Mus musculus Probable rRNA-processing protein EBP2 (Ebna1bp2)

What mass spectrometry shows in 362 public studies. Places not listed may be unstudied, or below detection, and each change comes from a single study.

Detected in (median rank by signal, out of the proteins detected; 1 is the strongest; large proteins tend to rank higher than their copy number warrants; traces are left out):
- CGR8 cells — #550 of 6000 (1 study)
- posterior presomitic mesoderm — #690 of 7400 (1 study)
- anterior presomitic mesoderm — #710 of 7500 (1 study)
- somites — #740 of 7500 (1 study)
- lung tumor-derived cells — #410 of 1800 (1 study)
- BMA3.1A7 cells — #750 of 5500 (1 study)
- J774A.1 cells — #820 of 5900 (1 study)
- activated CD4+ T cells — #730 of 4600 (2 studies, 640 to 810)
- small cell lung cancer cells — #820 of 5700 (1 study)
- gastruloids — #770 of 5000 (1 study)
- Pfa1 cells — #740 of 4100 (1 study)
- lymph node T cells — #980 of 7000 (1 study)
- LM3 cells — #900 of 5800 (1 study)
- pluripotent stem cells — #1000 of 7000 (1 study)
- IMG microglial cells — #1100 of 7700 (2 studies, 710 to 1500)
- embryonic stem cells — #900 of 4900 (26 studies, middle half 780 to 1100)
- BV-2 cells — #1000 of 6100 (4 studies, 720 to 1500)
- Neuro-2a cells — #990 of 5200 (4 studies, 650 to 1500)
- pancreatic cancer cells — #1200 of 7100 (1 study)
- muscle stem cells — #1100 of 5900 (2 studies, 470 to 1700)
- E0771 cells — #1100 of 6000 (1 study)
- cancer-associated fibroblasts — #1000 of 5500 (1 study)
- MutuDC cells — #1100 of 6400 (1 study)
- colon epithelium (Mus musculus with Citrobacter rodentium) — #1100 of 6300 (1 study)
- primary myoblasts — #1100 of 5000 (2 studies, 780 to 1300)
- induced regulatory T cells — #910 of 3800 (1 study)
- blood progenitor cells — #1400 of 8300 (1 study)
- naive CD8+ T cells — #1000 of 4700 (2 studies, 600 to 1500)
- CD4+ T cells — #1200 of 6600 (8 studies, middle half 1000 to 1900)
- Ba/F3 cells — #1100 of 4900 (3 studies, 980 to 1400)
- kidney medullary cells — #990 of 4200 (1 study)
- RAW264.7 cells — #1100 of 5100 (4 studies, 1000 to 1200)
- embryo — #1200 of 5700 (1 study)
- MEF cells — #1100 of 5100 (1 study)
- Th17 cells — #1000 of 4600 (2 studies, 680 to 1400)
- CD8+ T cells — #1300 of 6500 (15 studies, middle half 860 to 1800)
- Hoxb8-FL cells — #830 of 2600 (1 study)
- CT26 cells — #750 of 2100 (1 study)
- spleen B cells — #1300 of 5900 (2 studies, 1200 to 1300)
- B cells — #1300 of 6000 (3 studies, 1200 to 2400)
- T-cell blasts — #1100 of 4100 (1 study)
- muscle satellite cells — #880 of 2700 (1 study)
- B16-F10 cells — #1500 of 7400 (1 study)
- head — #1300 of 5800 (1 study)
- LLC cells — #1300 of 5500 (1 study)
- immortalized macrophages — #1200 of 4900 (1 study)
- cytotoxic T cells — #1400 of 6600 (5 studies, 930 to 1700)
- ML-1 cells — #1500 of 7000 (1 study)
- spermatogonia — #1400 of 5900 (2 studies, 980 to 1800)
- T cells — #1400 of 6100 (3 studies, 1400 to 1700)
- marginal zone B cells — #1200 of 4900 (1 study)
- splenic marginal zone B cells — #1300 of 4900 (1 study)
- NIH-3T3 cells — #1300 of 4900 (7 studies, 940 to 1900)
- mammary tumor cells — #940 of 2700 (1 study)
- fibroblasts — #1400 of 6400 (2 studies, 1200 to 1700)
- Y1 cells — #1100 of 3400 (1 study)
- tenocytes — #1400 of 6200 (1 study)
- pancreatic cancer organoids — #1300 of 5100 (1 study)
- blastocyst — #1200 of 4400 (3 studies, 1200 to 1700)
- immortalized bone marrow-derived macrophages — #1200 of 4400 (5 studies, 900 to 1500)
- activated B cells — #1700 of 7800 (2 studies, 950 to 2500)
- naive CD4+ T cells — #1200 of 3800 (3 studies, 810 to 2400)
- MH22a cells — #1600 of 6300 (1 study)
- B16 cells — #1500 of 5600 (1 study)
- activated splenocytes — #1500 of 5000 (1 study)
- retinal progenitor cells — #1400 of 4700 (1 study)
- Th2 cells — #1800 of 7200 (2 studies, 1600 to 2000)
- Hepa 1-6 cells — #1700 of 6100 (2 studies, 1600 to 1700)
- lung adenocarcinoma cells — #1600 of 5500 (1 study)
- CLU177 cells — #1400 of 4100 (1 study)
- embryonic fibroblasts — #1500 of 4800 (24 studies, middle half 1100 to 1900)
- preCFU-E bone marrow progenitors — #1500 of 4400 (1 study)
- primary neurons — #2100 of 9200 (1 study)
- lineage-negative bone marrow cells — #1400 of 4000 (1 study)
- leukemia stem cells — #1700 of 6100 (2 studies, 1100 to 2400)
- hematopoietic progenitor cells — #1800 of 6600 (1 study)
- embryo head — #2000 of 7400 (1 study)
- Pfa1 embryonic fibroblasts — #1000 of 1900 (1 study)
- spermatocytes — #2000 of 7000 (1 study)
- pancreas — #2000 of 7400 (2 studies, 890 to 3200)
- bone marrow pro/pre-B cells — #1500 of 4200 (1 study)
- spinal cord neural stem cells — #1800 of 5400 (1 study)
- bEnd.3 cells — #1800 of 5600 (1 study)
- osteoclasts — #1400 of 3400 (1 study)
- Hoxb8 progenitor cells — #1700 of 4800 (1 study)
- colon epithelial cells — #2100 of 6800 (3 studies, 1200 to 2900)
- natural killer cells — #1700 of 4600 (2 studies, 1100 to 2200)
- hepatocytes — #2000 of 6600 (3 studies, 1300 to 3500)
- splenic red pulp macrophages — #2000 of 6400 (1 study)
- C2C12 cells — #2000 of 6100 (2 studies, 1100 to 2900)
- mIMCD-3 cells — #1800 of 5100 (2 studies, 1800 to 1900)
- neural stem cells — #1600 of 4000 (3 studies, 1300 to 3000)
- neocortex — #1900 of 5100 (1 study)
- peritoneal exudate cells — #1800 of 4700 (1 study)
- RIL-175 cells — #1200 of 1900 (1 study)
- EpH4 cells — #1100 of 1800 (1 study)
- intestinal organoids — #2000 of 5300 (2 studies, 1400 to 2600)
- AML12 cells — #1700 of 4100 (3 studies, 1600 to 2300)
- bone marrow inflammatory monocytes — #2300 of 6700 (1 study)
- AML cells — #2100 of 5600 (1 study)
- femur — #2200 of 6200 (1 study)
- preMegE bone marrow progenitors — #1800 of 4200 (1 study)
- cultured microglia — #2400 of 7000 (1 study)
- kidney tubules — #2300 of 6600 (1 study)
- pre-B cells — #1500 of 3000 (2 studies, 1300 to 1800)
- hepatoma cells — #2600 of 8600 (1 study)
- intestinal crypts — #1700 of 3800 (2 studies, 1700 to 1800)
- glomerular endothelial cells — #1800 of 4000 (1 study)
- mast cells — #2400 of 6600 (1 study)
- liver-recruited macrophages — #2000 of 4600 (1 study)
- GT1-7 cells — #1900 of 4200 (1 study)
- macrophages — #2200 of 5500 (2 studies, 2100 to 2300)
- colon — #2900 of 9400 (2 studies, 690 to 5100)
- bone marrow monocytes — #1900 of 4100 (1 study)
- spleen — #2700 of 7800 (8 studies, middle half 2000 to 3200)
- iKras PDAC cells — #2200 of 5100 (1 study)
- peritoneal mast cells — #2200 of 4700 (1 study)
- small intestine — #2600 of 6900 (1 study)
- pelvis — #2500 of 6100 (1 study)
- neuroblastoma tumor — #2900 of 8200 (2 studies, 1900 to 4000)
- bone marrow-derived macrophages — #2600 of 6200 (7 studies, 1500 to 3100)
- cortical neurons — #2500 of 5800 (4 studies, 2200 to 3800)
- forearm bone — #2600 of 6400 (1 study)
- colon (Mus musculus with Citrobacter rodentium) — #2300 of 4700 (1 study)
- peritoneal macrophages — #2700 of 6800 (1 study)
- NCU10K cells — #2000 of 3600 (1 study)
- inhibitory forebrain neurons — #2100 of 3800 (1 study)
- 3T3-L1 adipocytes — #1900 of 3000 (1 study)
- intestine — #3100 of 7800 (2 studies, 2900 to 3300)
- forebrain — #3100 of 7600 (1 study)
- thymus — #3200 of 7900 (2 studies, 2000 to 4300)
- gastric epithelial cells — #2400 of 4400 (1 study)
- mesangial cells — #2100 of 3500 (1 study)
- microglia — #3000 of 6700 (6 studies, 360 to 5100)
- KP-1 cells — #2200 of 3600 (1 study)
- kidney — #3200 of 7500 (4 studies, 1500 to 4700)
- spleen T cells — #2100 of 3300 (1 study)
- testis — #3500 of 8900 (2 studies, 3000 to 4000)
- reprogrammed hepatocytes — #2300 of 3800 (1 study)
- fetal liver HSPCs — #2300 of 3800 (1 study)
- jejunum — #3100 of 6700 (2 studies, 2300 to 3900)
- NSC-34 cells — #3000 of 6300 (1 study)
- Paneth cells (Mus musculus with Salmonella enterica) — #2600 of 4600 (1 study)
- blood basophils — #2300 of 3700 (1 study)
- pancreatic epithelial cells — #2800 of 5400 (1 study)
- intestinal epithelial cells — #3300 of 7300 (1 study)
- small intestine epithelium — #2500 of 4200 (2 studies, 2200 to 2800)
- spinal cord stem cell cultures — #2700 of 4900 (1 study)
- skeletal muscle — #2800 of 5100 (2 studies, 1700 to 3900)
- Paneth cells — #2600 of 4600 (1 study)
- paw skin — #3300 of 6900 (2 studies, 3100 to 3500)
- skin fibroblasts — #2900 of 5400 (1 study)
- cardiac outflow tract — #3200 of 6200 (1 study)
- liver — #3300 of 6400 (25 studies, middle half 2300 to 4200)
- N9 microglia — #3200 of 6300 (1 study)
- ovary — #3400 of 6900 (2 studies, 3000 to 3800)
- glomeruli — #4100 of 9700 (1 study)
- neural retina — #3300 of 6200 (2 studies, 2300 to 4300)
- γδT17 cells — #3300 of 6100 (1 study)
- sciatic nerve — #3500 of 7100 (2 studies, 2700 to 4400)
- round spermatids — #3500 of 7000 (1 study)
- lung tumor — #3000 of 5000 (2 studies, 2500 to 3500)
- embryonic cerebral cortex — #3100 of 5300 (1 study)
- forebrain excitatory neurons — #2900 of 4700 (1 study)
- liver sinusoidal endothelial cells — #3500 of 6500 (1 study)
- astrocytes — #3600 of 6800 (2 studies, 3300 to 3900)
- podocytes — #3300 of 5500 (2 studies, 2000 to 4600)
- retina — #3500 of 5900 (4 studies, 1500 to 4000)
- calvarial osteoblasts — #3200 of 4800 (1 study)
- glomerulus — #3600 of 6200 (4 studies, 2000 to 4300)
- spinal cord macrophages — #4300 of 8400 (1 study)
- heart — #3700 of 6000 (2 studies, 2500 to 4900)
- cortical neurons (Mus musculus with West Nile virus) — #3300 of 4800 (1 study)
- preosteoclasts — #3600 of 5600 (1 study)
- pericytes — #3400 of 5000 (1 study)
- cerebellum — #3800 of 6300 (2 studies, 3700 to 3900)
- brain — #4200 of 7300 (6 studies, 2400 to 5900)
- lung — #4300 of 7500 (6 studies, 560 to 6100)
- striatum — #4400 of 7700 (2 studies, 4300 to 4400)
- hippocampal neurons — #4300 of 7300 (2 studies)
- kidney glomerulus — #4800 of 8800 (1 study)
- pancreatic islets — #4000 of 5900 (3 studies, 3200 to 4300)
- thoracic aorta — #4600 of 7900 (1 study)
- subcutaneous white adipose tissue — #4100 of 6100 (1 study)
- lung fibroblasts — #4400 of 7100 (1 study)
- MIN6 cells — #4900 of 8300 (1 study)
- hippocampus — #4800 of 7500 (2 studies, 4500 to 5000)
- gonadal white adipocytes — #4800 of 7600 (1 study)
- cerebral cortex — #4900 of 7500 (2 studies, 3900 to 5900)
- large intestine — #5000 of 7300 (1 study)
- dorsal root ganglion — #5500 of 8800 (2 studies, 4900 to 6200)

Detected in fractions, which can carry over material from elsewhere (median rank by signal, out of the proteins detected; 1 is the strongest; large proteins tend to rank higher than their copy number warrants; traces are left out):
- embryonic stem cells, acid-extracted histones — #43 of 1200 (1 study)
- embryonic stem cells, nucleus — #140 of 6700 (1 study)
- Neuro-2a cells, insoluble fraction — #75 of 800 (1 study)
- pluripotent stem cells, chromatin — #200 of 5600 (1 study)
- embryonic stem cells, chromatin — #170 of 3400 (6 studies, 99 to 230)
- epiblast stem cells, chromatin — #290 of 4000 (1 study)
- early differentiated embryonic stem cells, chromatin — #300 of 4200 (1 study)
- embryonic stem cells, mitotic chromosomes — #290 of 3100 (1 study)
- leptotene/zygotene spermatocytes, chromatin — #260 of 1700 (1 study)
- testis, 80S ribosomes — #260 of 1300 (1 study)
- liver, pericentric heterochromatin — #420 of 2100 (1 study)
- iKras PDAC cells, RNA-bound proteins (OOPS interface) — #440 of 2200 (1 study)
- stem cells, chromatin — #760 of 4300 (1 study)
- mesothelial cells, membranes — #970 of 6000 (1 study)
- forebrain excitatory neurons, nucleus — #640 of 2100 (1 study)
- C2C12 cells, nucleus — #1200 of 5800 (1 study)
- small intestinal epithelial cells, membranes — #1400 of 6400 (1 study)
- embryonic stem cells, nuclear extract — #1100 of 3800 (1 study)
- hepatic stellate cells, membranes — #1100 of 3900 (1 study)
- brain microvessels, microvascular fragments — #2500 of 9100 (1 study)

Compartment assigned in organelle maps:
- nucleus, non-chromatin — E14TG2a cells
- nucleus — RAW264.7 cells

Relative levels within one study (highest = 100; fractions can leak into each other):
- blastocyst 100, morula 50, 8-cell embryo 46, 4-cell embryo 13, down to late 1-cell embryo 2
- BV-2 cells 100, microglia 81, cultured microglia 25
- paw skin 100, dorsal root ganglion 48, sciatic nerve 29, dorsal spinal cord 20
- fractions of neural stem cells: nucleus 100, whole 74, cytosol 47

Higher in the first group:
- 8-cell embryo vs 4-cell embryo, in mouse oocytes and preimplantation embryos: 3.3× (n=3)
- activated vs naive, in primary B cells from mouse lymph nodes: 2× (n=3)
- LPS and IL-4 (24 h) vs naive, in CD19+ B cells sorted from lymph nodes of adult C57BL/6 mice: 1.7× (n=3)
- anti-IgM + anti-CD40 (40 h) vs naive, in B cells purified from lymph nodes of adult C57BL/6 mice: 1.6× (n=3)
- anti-IgM + anti-CD40 + IL-4 (40 h) vs naive, in B cells purified from lymph nodes of adult C57BL/6 mice: 1.6× (n=3)
- blastocyst vs full-grown oocyte, in blastocysts from C57BL/6J female x PWK/PhJ male mice, cultured in vitro from 8-cell embryos vs full-grown oocytes of C57BL/6J female mice: quantified only in Blastocyst (n=2)
- leukemia with heterozygous mutant IL7R vs control pro/pre-B cells, in sorted CD45-intermediate B220-intermediate IgM-negative pro- and pre-B cell precursors from bone marrow of mice: 1.6× (n=3)
- leukemia with homozygous mutant IL7R vs control pro/pre-B cells, in sorted CD45-intermediate B220-intermediate IgM-negative pro- and pre-B cell precursors from bone marrow of mice: 1.6× (n=3)
- CD3/CD28 activation for 24 h vs non-stimulated, empty vector, in primary CD4+ T cells from mice transduced with an empty vector: 1.5× (n=4)
- NAE1 knockout vs wild type, in activated CD8+ T cells from mice: 1.8× (n=4)
- wild-type C. rodentium-attached cells (6 dpi) vs uninfected, in EpCAM+ colonic epithelial cells sorted from distal colon of C57BL/6 mice: 1.6× (n=3)
- CRM12 C. rodentium-attached cells (6 dpi) vs uninfected, in EpCAM+ colonic epithelial cells sorted from distal colon of C57BL/6 mice: 1.8× (n=3)
- Beng50 vs untreated, wild-type cells, in cultured mouse cells with wild-type ZNG1: 1.6× (n=4)
- CYLD-deficient vs wild-type, day 3 of reprogramming, in mouse embryonic fibroblasts and early iPSC colonies during reprogramming with Yamanaka factors: 1.7× (n=3)
- CYLD-deficient vs wild-type, day 4 of reprogramming, in mouse embryonic fibroblasts and early iPSC colonies during reprogramming with Yamanaka factors: 2.2× (n=3)
- day 3 vs day 0 of reprogramming, CYLD-deficient, in mouse embryonic fibroblasts and early iPSC colonies during reprogramming with Yamanaka factors: 1.6× (n=3)
- medium from Atg7 knockout adipocytes vs medium from wild type adipocytes, both on high-fat diet, in medium conditioned for 24 h by gonadal white adipose tissue adipocytes from high-fat-diet-fed mice: 3.4× (n=4)
- Rbm20 R636Q knock-in vs wild type, in NP-40 soluble fraction of left ventricles of 14-17 week old mice: 1.6× (n=6)
- LPS (6 h) vs untreated, in immortalized mouse macrophages (wild type): 1.7× (n=3)
- LPS (6 h) vs untreated, in MARCKS knockout cells, in immortalized mouse macrophages with CRISPR MARCKS knockout: 1.7× (n=3)
- LPS (24 h) vs untreated, in MARCKS knockout cells, in immortalized mouse macrophages with CRISPR MARCKS knockout: 1.9× (n=3)
- wild-type Citrobacter rodentium infection vs uninfected, in intestinal epithelial cells isolated from the colon of mice: 2.3× (n=2)
- late 2-cell embryo vs late 1-cell embryo, in mouse oocytes and preimplantation embryos: 4.5× (n=3)
- liver-specific Lonp1 knockout vs wild type, in liver of mice: 2× (n=3)
- old (24 months) vs young (3 months), in whole lung of C57BL/6 mice: 2.3× (n=4)
- low arginine vs normal arginine medium, both with DMSO, in mouse MBEC4 brain microvascular endothelial cells: 1.5× (n=3)
- low arginine vs normal arginine medium, both with GCN2iB, in mouse MBEC4 brain microvascular endothelial cells: 1.5× (n=3)
- 24 h activation with anti-CD3/CD28 vs resting, young mice, in naive CD4+ T cells purified from spleens of mice: 1.6× (n=3)
- round spermatids vs late diplotene spermatocytes, in sorted male germ cells from mouse testis: 2× (n=3)

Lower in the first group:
- quizartinib (24 h) vs untreated, in mouse Ba/F3 cells expressing FLT3-ITD with the insertion in the juxtamembrane domain: 1.7× (n=4)
- quizartinib (24 h) vs untreated, in mouse Ba/F3 cells expressing FLT3-ITD with the insertion in the tyrosine kinase domain: 1.5× (n=4)
- C. rodentium-attached vs non-attached cells, wild-type infection at 6 dpi, in EpCAM+ colonic epithelial cells sorted from distal colon of C57BL/6 mice: 1.9× (n=3)
- C. rodentium-attached vs non-attached cells, CRM12 infection at 6 dpi, in EpCAM+ colonic epithelial cells sorted from distal colon of C57BL/6 mice: 1.5× (n=3)
- oxaliplatin (50 uM, 48 h) vs vehicle, in cultured dorsal root ganglion explants of adult wild-type mice: 2.4× (n=4)
- oxaliplatin (25 uM, 48 h) vs vehicle, in cultured dorsal root ganglion explants of adult wild-type mice: 2.1× (n=4)
- 2i + LIF medium vs serum + LIF medium, in chromatin purified by SPACE from 46C mouse embryonic stem cells: 1.7× (n=2)
- 120 h vs 0 h, in mouse embryonic stem cell-derived gastruloids: 1.6× (n=3)
- day 4 neutrophils vs day 0 progenitors, control cells, in neutrophils differentiated from mouse Hoxb8 cells for 4 days vs mouse Hoxb8 cell-derived progenitors, before differentiation: 18× (n=3)
- differentiated enterocyte-like state (Wnt inhibition with IWP-2) vs crypt-like state (Wnt stimulation with CHIR99021), in mini-gut organoids grown from mouse Lgr5+ intestinal stem cells in Matrigel: 3.2× (n=3)
- differentiated (Wnt inhibition, IWP-2) vs crypt-like (Wnt stimulation, CHIR99021), in mini-gut organoids grown in Matrigel from mouse Lgr5+ intestinal stem cells: 3.1× (n=3)
- 4 weeks vs 1 week of age, in kidney of C57BL/6J mice: 2× (n=10)
- alectinib vs DMSO, in mouse lung tumor-derived cells expressing Eml4-Alk variant 1: 3.2× (n=4)
- brigatinib vs DMSO, in mouse lung tumor-derived cells expressing Eml4-Alk variant 1: 3.5× (n=4)
- lorlatinib vs DMSO, in mouse lung tumor-derived cells expressing Eml4-Alk variant 1: 2.3× (n=4)
- lorlatinib vs DMSO, in mouse lung tumor-derived cells expressing Eml4-Alk variant 3: 1.9× (n=4)
- poly(I:C) (10 µg/ml, 24 h) vs untrained, in macrophages differentiated in culture from mouse Hoxb8 progenitors with M-CSF: 1.7× (n=4)
- valinomycin with oleic acid vs valinomycin alone, in mouse NIH-3T3 fibroblasts: 2× (n=3)
- postnatal day 5 vs day 2, in oocytes isolated from mouse ovaries: 2.1× (n=6)
- beta-cell Vps41 knockout vs floxed control, in pancreatic islets of female mice: 1.8× (n=3)
- 24 h 2D culture of primary hepatocytes vs whole liver, in primary hepatocytes isolated from liver of adult male C57BL/6NTac mice and 2D-cultured vs liver of adult male C57BL/6NTac mice: 1.7× (n=8)
- early diplotene vs late pachytene spermatocytes, in sorted male germ cells from mouse testis: 2.1× (n=3)
- cold (5 °C) vs thermoneutral (30 °C), 3 weeks, in subcutaneous white adipose tissue of male C57BL/6J mice: 1.6× (n=5)

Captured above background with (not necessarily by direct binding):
- FUS pull-down vs control pull-down, in affinity pull-downs from cultured mouse cells: 4.6× (n=4)
- BirA*-Roquin-1 pull-down vs BirA* alone, in streptavidin pull-downs of BirA*-fusion proximity labeling in mouse embryonic fibroblasts (MEFs): 4.7× (n=4)
- SNF2H IP in wild-type cells vs mock IP in Snf2h knockout cells, in anti-SNF2H pull-downs from mouse embryonic stem cells: 2× (n=3)
- EU-labelled vs no-EU control, 0 h of NANOG degradation, in EU-RNA click-chemistry pull-downs from mouse embryonic stem cells: 6× (n=3)
- EU-labelled vs no-EU control, 2 h of NANOG degradation, in EU-RNA click-chemistry pull-downs from mouse embryonic stem cells: 4.2× (n=3)
- EU-labelled vs no-EU control, 6 h of NANOG degradation, in EU-RNA click-chemistry pull-downs from mouse embryonic stem cells: 4.3× (n=3)
- HA ribosome pull-down vs control without HA, after transverse aortic constriction, in TRAP eluates from hearts of RiboTag mice: quantified only in TAC HA (n=4)
- wild-type SFPQ pull-down vs empty vector, in co-immunoprecipitations from mouse N2A cells expressing HA-tagged human SFPQ variants or empty vector: 2.1× (n=4)
- altSFPQ pull-down vs empty vector, in co-immunoprecipitations from mouse N2A cells expressing HA-tagged human SFPQ variants or empty vector: 2× (n=4)
- FLAG-Trnp1 pull-down vs untagged Trnp1 control, in anti-FLAG pull-downs from nuclear extracts of mouse P19 cells expressing Trnp1: 2.2× (n=3)
- EED pull-down from wild-type vs Eed knockout cells, in anti-EED pull-downs from mouse trophoblast stem cells: 3.2× (n=3)

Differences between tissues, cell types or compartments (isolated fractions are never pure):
- distal vs proximal colon epithelium, in Mus musculus: quantified only in distal colon (n=4)
- villi vs crypts, both pair-fed, in Mus musculus: 2.9× lower (n=7)
- kidney vs brain, in Mus musculus: 1.4× higher (n=2)
- kidney vs liver, ZT4, in Mus musculus nuclear extract: 2× lower (n=3)
- kidney vs liver, ZT10, in Mus musculus nuclear extract: 2.3× lower (n=3)
- liver vs brain, in Mus musculus: 1.7× higher (n=2)
- liver vs brain, in Mus musculus: 1.5× higher (n=2)
- lung vs liver, in Mus musculus membranes: 1.7× lower (n=3)
- lung vs liver, ZT7, in Mus musculus nuclear extract: 2.9× lower (n=3)
- mesangial cells vs endothelial cells, in Mus musculus: 1.6× lower (n=5)
- nucleus vs cytosol, in mouse neural stem cells: 1.9× higher (n=4)
- preCFU-E vs preMegE, both wild type, in Mus musculus: 1.5× higher (n=3)
- TIS vs parental cell lysate, in Mus musculus T-cell blasts: quantified only in CD4 T cells (n=3)
- exosomes vs parental cell lysate, in Mus musculus T-cell blasts: 4.6× lower (n=3)
- TIS vs parental cell lysate, in Mus musculus T-cell blasts: 14× lower (n=3)
- exosomes vs parental cell lysate, in Mus musculus T-cell blasts: quantified only in CD8 T cells (n=3)